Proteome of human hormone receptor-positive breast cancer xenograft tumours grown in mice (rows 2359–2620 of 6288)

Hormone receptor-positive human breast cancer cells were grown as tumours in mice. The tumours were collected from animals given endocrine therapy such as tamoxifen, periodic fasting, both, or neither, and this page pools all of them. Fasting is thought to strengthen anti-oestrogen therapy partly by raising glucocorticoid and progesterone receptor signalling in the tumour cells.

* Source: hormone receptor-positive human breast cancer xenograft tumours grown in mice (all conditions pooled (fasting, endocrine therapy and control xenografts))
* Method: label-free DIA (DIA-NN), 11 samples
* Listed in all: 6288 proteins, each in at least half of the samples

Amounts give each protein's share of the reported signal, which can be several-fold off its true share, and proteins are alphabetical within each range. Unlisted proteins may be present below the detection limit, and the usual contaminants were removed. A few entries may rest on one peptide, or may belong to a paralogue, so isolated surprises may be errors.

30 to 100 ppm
* ACADS – Short-chain specific acyl-CoA dehydrogenase, mitochondrial
* ACBD5 – Acyl-CoA-binding domain-containing protein 5
* ACOT13 – Acyl-coenzyme A thioesterase 13
* ACP2 – Lysosomal acid phosphatase
* ACYP1 – Acylphosphatase-1
* ADO – 2-aminoethanethiol dioxygenase
* AKAP1 – A-kinase anchor protein 1, mitochondrial
* ALDH1B1 – Aldehyde dehydrogenase X, mitochondrial
* ALDH2 – Aldehyde dehydrogenase, mitochondrial
* ALG1 – Chitobiosyldiphosphodolichol beta-mannosyltransferase
* ALKBH5 – RNA demethylase ALKBH5
* AP3D1 – AP-3 complex subunit delta-1
* APOO – MICOS complex subunit MIC26
* ARHGAP17 – Rho GTPase-activating protein 17
* ARHGEF7 – Rho guanine nucleotide exchange factor 7
* ARID4A – AT-rich interactive domain-containing protein 4A
* ASAH1 – Acid ceramidase
* ATAD2 – ATPase family AAA domain-containing protein 2
* ATL2 – Atlastin-2
* ATXN3 – Ataxin-3
* B3GAT3 – Galactosylgalactosylxylosylprotein 3-beta-glucuronosyltransferase 3
* B4GALT1 – Beta-1,4-galactosyltransferase 1
* BCAM – Basal cell adhesion molecule
* BCKDHA – 2-oxoisovalerate dehydrogenase subunit alpha, mitochondrial
* BOD1L1/BOD1 – Biorientation of chromosomes in cell division protein 1-like 1
* BRAT1 – Integrator complex assembly factor BRAT1
* CASP7 – Caspase-7
* CDC34/UBE2R2 – Ubiquitin-conjugating enzyme E2 R1
* CDCA8 – Borealin
* CEACAM5 – Cell adhesion molecule CEACAM5
* CFL2 – Cofilin-2
* CHMP4A – Charged multivesicular body protein 4a
* CIAO2A – Cytosolic iron-sulfur assembly component 2A
* CIAPIN1 – Anamorsin
* CILP – Cartilage intermediate layer protein 1
* CISD1 – CDGSH iron-sulfur domain-containing protein 1
* CLUH – Clustered mitochondria protein homolog
* CNTNAP4 – Contactin-associated protein-like 4
* COG2 – Conserved oligomeric Golgi complex subunit 2
* COG4 – Conserved oligomeric Golgi complex subunit 4
* CRNKL1 – Crooked neck-like protein 1
* CSNK2B – Casein kinase II subunit beta
* CSTF2T – Cleavage stimulation factor subunit 2 tau variant
* CSTF3 – Cleavage stimulation factor subunit 3
* CTDP1 – RNA polymerase II subunit A C-terminal domain phosphatase
* CUL1 – Cullin-1
* CUL4B – Cullin-4B
* DAP – Death-associated protein 1
* DBN1 – Drebrin
* DDX54 – ATP-dependent RNA helicase DDX54
* DERPC – Decreased expression in renal and prostate cancer protein
* DHCR7 – 7-dehydrocholesterol reductase
* DHRS1 – Dehydrogenase/reductase SDR family member 1
* DHX30 – ATP-dependent RNA helicase DHX30
* DIDO1 – Death-inducer obliterator 1
* DLG1 – Disks large homolog 1
* DNAJB6/DNAJB2 – DnaJ homolog subfamily B member 6
* DNAJC3 – DnaJ homolog subfamily C member 3
* DNAJC7 – DnaJ homolog subfamily C member 7
* DR1 – Protein Dr1
* DTX3L – E3 ubiquitin-protein ligase DTX3L
* DYNC1LI1 – Cytoplasmic dynein 1 light intermediate chain 1
* ECE1 – Endothelin-converting enzyme 1
* EEA1 – Early endosome antigen 1
* EIF2B1 – Translation initiation factor eIF2B subunit alpha
* EIF2B3 – Translation initiation factor eIF2B subunit gamma
* ENOPH1 – Enolase-phosphatase E1
* EPB41L2 – Band 4.1-like protein 2
* ERAL1 – GTPase Era, mitochondrial
* ERAP1 – Endoplasmic reticulum aminopeptidase 1
* ESRP2 – Epithelial splicing regulatory protein 2
* ETFDH – Electron transfer flavoprotein-ubiquinone oxidoreductase, mitochondrial
* EVL – Ena/VASP-like protein
* EXOSC2 – Exosome complex component RRP4
* FADD – FAS-associated death domain protein
* FAM241B – Protein FAM241B
* FBLN5 – Fibulin-5
* FBXO22 – F-box only protein 22
* FERMT2 – Fermitin family homolog 2
* FKBP8 – Peptidyl-prolyl cis-trans isomerase FKBP8
* GAK – Cyclin-G-associated kinase
* GAPVD1 – GTPase-activating protein and VPS9 domain-containing protein 1
* GATA3 – Trans-acting T-cell-specific transcription factor GATA-3
* GATAD1 – GATA zinc finger domain-containing protein 1
* GCDH – Glutaryl-CoA dehydrogenase, mitochondrial
* GEMIN5 – Gem-associated protein 5
* GLB1 – Beta-galactosidase
* GLE1 – mRNA export factor GLE1
* GLG1 – Golgi apparatus protein 1
* GLRX5 – Glutaredoxin-related protein 5, mitochondrial
* GMPR2 – GMP reductase 2
* GNA14/GNA11/GNAQ/… – Guanine nucleotide-binding protein subunit alpha-14
* GNAQ – Guanine nucleotide-binding protein G(q) subunit alpha
* GON7 – EKC/KEOPS complex subunit GON7
* GYS1 – Glycogen [starch] synthase, muscle
* HDAC7 – Histone deacetylase 7
* HDDC2 – 5'-deoxynucleotidase HDDC2
* HDGFL3 – Hepatoma-derived growth factor-related protein 3
* HDHD3 – Haloacid dehalogenase-like hydrolase domain-containing protein 3
* HDHD5 – Haloacid dehalogenase-like hydrolase domain-containing 5
* HEATR1 – HEAT repeat-containing protein 1
* HEATR6 – HEAT repeat-containing protein 6
* HELZ2 – 3'-5' exoribonuclease HELZ2
* HSF1 – Heat shock factor protein 1
* HTRA2 – Serine protease HTRA2, mitochondrial
* IFT122 – Intraflagellar transport protein 122 homolog
* IGBP1 – Immunoglobulin-binding protein 1
* IK – Protein Red
* ILKAP – Integrin-linked kinase-associated serine/threonine phosphatase 2C
* IMPDH1 – Inosine-5'-monophosphate dehydrogenase 1
* INPP4B – Inositol polyphosphate 4-phosphatase type II
* KIF4A – Chromosome-associated kinesin KIF4A
* L2HGDH – L-2-hydroxyglutarate dehydrogenase, mitochondrial
* LAMB1 – Laminin subunit beta-1
* LAMC1 – Laminin subunit gamma-1
* LAMTOR1 – Ragulator complex protein LAMTOR1
* LARP7 – La-related protein 7
* LEMD3 – Inner nuclear membrane protein Man1
* LRSAM1 – E3 ubiquitin-protein ligase LRSAM1
* LYPD3 – Ly6/PLAUR domain-containing protein 3
* MBNL1 – Muscleblind-like protein 1
* MCMBP – Mini-chromosome maintenance complex-binding protein
* MEMO1 – Protein MEMO1
* METTL13 – eEF1A lysine and N-terminal methyltransferase
* MLF2 – Myeloid leukemia factor 2
* MMAB – Corrinoid adenosyltransferase MMAB
* MMGT1 – ER membrane protein complex subunit 5
* MPZ – Myelin protein P0
* MRPL22 – Large ribosomal subunit protein uL22m
* MRPL47 – Large ribosomal subunit protein uL29m
* MRPL50 – Large ribosomal subunit protein mL50
* MRPL53 – Large ribosomal subunit protein mL53
* MRPS14 – Small ribosomal subunit protein uS14m
* MRPS21 – Small ribosomal subunit protein bS21m
* MRPS33 – Small ribosomal subunit protein mS33
* MRPS5 – Small ribosomal subunit protein uS5m
* MRPS6 – Small ribosomal subunit protein bS6m
* MTARC2 – Mitochondrial amidoxime reducing component 2
* MTHFS – 5-formyltetrahydrofolate cyclo-ligase
* MTX2 – Metaxin-2
* NCBP1 – Nuclear cap-binding protein subunit 1
* NDUFA7 – NADH dehydrogenase [ubiquinone] 1 alpha subcomplex subunit 7
* NDUFB3 – NADH dehydrogenase [ubiquinone] 1 beta subcomplex subunit 3
* NDUFB7 – NADH dehydrogenase [ubiquinone] 1 beta subcomplex subunit 7
* NDUFS8 – NADH dehydrogenase [ubiquinone] iron-sulfur protein 8, mitochondrial
* NELFA – Negative elongation factor A
* NFYB – Nuclear transcription factor Y subunit beta
* NIT1 – Deaminated glutathione amidase
* NKRF – NF-kappa-B-repressing factor
* NME4 – Nucleoside diphosphate kinase, mitochondrial
* NOL11 – Nucleolar protein 11
* NOL7 – U3 small nucleolar RNA-associated protein NOL7
* NRBP1 – Nuclear receptor-binding protein
* NUP37 – Nucleoporin Nup37
* NUP54 – Nucleoporin p54
* OAS1 – 2'-5'-oligoadenylate synthase 1
* OGT – UDP-N-acetylglucosamine--peptide N-acetylglucosaminyltransferase 110 kDa subunit
* OSGEP – tRNA N6-adenosine threonylcarbamoyltransferase
* PBK – Lymphokine-activated killer T-cell-originated protein kinase
* PCCB – Propionyl-CoA carboxylase beta chain, mitochondrial
* PDCL3 – Phosducin-like protein 3
* PDHX – Pyruvate dehydrogenase protein X component, mitochondrial
* PDIA5 – Protein disulfide-isomerase A5
* PDS5B – Sister chromatid cohesion protein PDS5 homolog B
* PEA15 – Astrocytic phosphoprotein PEA-15
* PEPD – Xaa-Pro dipeptidase
* PFDN4 – Prefoldin subunit 4
* PGK2 – Phosphoglycerate kinase 2
* PHAX – Phosphorylated adapter RNA export protein
* PHPT1 – 14 kDa phosphohistidine phosphatase
* PIN1 – Peptidyl-prolyl cis-trans isomerase NIMA-interacting 1
* PLG – Plasminogen
* PNKP – Bifunctional polynucleotide phosphatase/kinase
* PNO1 – RNA-binding protein PNO1
* POLR1G – DNA-directed RNA polymerase I subunit RPA34
* PPP1R13L – RelA-associated inhibitor
* PPP2R5D – Serine/threonine-protein phosphatase 2A 56 kDa regulatory subunit delta isoform
* PPP2R5E – Serine/threonine-protein phosphatase 2A 56 kDa regulatory subunit epsilon isoform
* PPP5C – Serine/threonine-protein phosphatase 5
* PPP6C – Serine/threonine-protein phosphatase 6 catalytic subunit
* PPP6R3 – Serine/threonine-protein phosphatase 6 regulatory subunit 3
* PRCC – Proline-rich protein PRCC
* PRKAA1 – 5'-AMP-activated protein kinase catalytic subunit alpha-1
* PRKAR2B – cAMP-dependent protein kinase type II-beta regulatory subunit
* PRMT6 – Protein arginine N-methyltransferase 6
* PRPF38A – Pre-mRNA-splicing factor 38A
* PRPF38B – Pre-mRNA-splicing factor 38B
* PRPSAP1 – Phosphoribosyl pyrophosphate synthase-associated protein 1
* PRRC2A – Protein PRRC2A
* PRXL2A – Peroxiredoxin-like 2A
* PTPN23 – Tyrosine-protein phosphatase non-receptor type 23
* PTPRF – Receptor-type tyrosine-protein phosphatase F
* RABEP2 – Rab GTPase-binding effector protein 2
* RABGAP1 – Rab GTPase-activating protein 1
* RAE1 – mRNA export factor RAE1
* RBM17 – Splicing factor 45
* RBM22 – Pre-mRNA-splicing factor RBM22
* RBM28 – RNA-binding protein 28
* RBX1 – E3 ubiquitin-protein ligase RBX1
* RCL1 – RNA 3'-terminal phosphate cyclase-like protein
* RNF213 – E3 ubiquitin-protein ligase RNF213
* RPP30 – Ribonuclease P protein subunit p30
* RPRD1A – Regulation of nuclear pre-mRNA domain-containing protein 1A
* RPS6KA3/RPS6KA1 – Ribosomal protein S6 kinase alpha-3
* RSRC2 – Arginine/serine-rich coiled-coil protein 2
* SAMM50 – Sorting and assembly machinery component 50 homolog
* SEC24B – Protein transport protein Sec24B
* SEC24D – Protein transport protein Sec24D
* SEC61A1 – Protein transport protein Sec61 subunit alpha isoform 1
* SEH1L – Nucleoporin SEH1
* SEPHS2 – Selenide, water dikinase 2
* SETD3 – Actin-histidine N-methyltransferase
* SGTA – Small glutamine-rich tetratricopeptide repeat-containing protein alpha
* SHARPIN – Sharpin
* SHPK – Sedoheptulokinase
* SKIC8 – Superkiller complex protein 8
* SLC35A4 – SLC35A4 upstream open reading frame protein
* SMNDC1 – Survival of motor neuron-related-splicing factor 30
* SNRNP40 – U5 small nuclear ribonucleoprotein 40 kDa protein
* SPAG9 – C-Jun-amino-terminal kinase-interacting protein 4
* SPOUT1 – 28S rRNA (uridine-N(3))-methyltransferase
* SPTB/SPTBN1 – Spectrin beta chain, erythrocytic
* SREK1 – Splicing regulatory glutamine/lysine-rich protein 1
* SSR4 – Translocon-associated protein subunit delta
* STAT3 – Signal transducer and activator of transcription 3
* STK10/SLK – Serine/threonine-protein kinase 10
* STX6 – Syntaxin-6
* SYAP1 – Synapse-associated protein 1
* SYNGR2 – Synaptogyrin-2
* SYTL1 – Synaptotagmin-like protein 1
* SYVN1 – E3 ubiquitin-protein ligase synoviolin
* TAP1 – Antigen peptide transporter 1
* TBCC – Tubulin-specific chaperone C
* TBCE – Tubulin-specific chaperone E
* THOC7 – THO complex subunit 7
* THYN1 – Thymocyte nuclear protein 1
* TLN2 – Talin-2
* TMED2 – Transmembrane emp24 domain-containing protein 2
* TMED4 – Transmembrane emp24 domain-containing protein 4
* TOMM20 – Mitochondrial import receptor subunit TOM20 homolog
* TOMM34 – Mitochondrial import receptor subunit TOM34
* TOMM5 – Mitochondrial import receptor subunit TOM5 homolog
* TP53RK – EKC/KEOPS complex subunit TP53RK
* TRMT5 – tRNA (guanine(37)-N(1))-methyltransferase
* TSC22D1 – TSC22 domain family protein 1
* UACA – Uveal autoantigen with coiled-coil domains and ankyrin repeats
* UBE2A – Ubiquitin-conjugating enzyme E2 A
* UBR5 – E3 ubiquitin-protein ligase UBR5
* UTP14A – U3 small nucleolar RNA-associated protein 14 homolog A
* UTP15 – U3 small nucleolar RNA-associated protein 15 homolog
* VPS37C – Vacuolar protein sorting-associated protein 37C
* WASH3P/WASH2P – Putative WAS protein family homolog 3
* WASHC3 – WASH complex subunit 3
* WNK1 – Serine/threonine-protein kinase WNK1
* XPNPEP1 – Xaa-Pro aminopeptidase 1
* YTHDC1 – YTH domain-containing protein 1
* YTHDF1 – YTH domain-containing family protein 1
* ZC3H11A – Zinc finger CCCH domain-containing protein 11A
* ZFYVE19 – Abscission/NoCut checkpoint regulator
* ZNF706 – Zinc finger protein 706
* ZNF732/ZNF595/ZNF519 – Zinc finger protein 732
* ZNF878 – Zinc finger protein 878